# FAHFA 18:1_18:0

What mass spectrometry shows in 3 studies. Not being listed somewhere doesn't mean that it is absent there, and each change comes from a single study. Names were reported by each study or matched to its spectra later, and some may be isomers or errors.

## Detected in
- blood plasma (Homo sapiens); 1 study
- liver (Mus musculus); 1 study
- liver tumor (Mus musculus); 1 study

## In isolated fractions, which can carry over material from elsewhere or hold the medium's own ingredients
- heart, mitochondria (Mus musculus); 1 study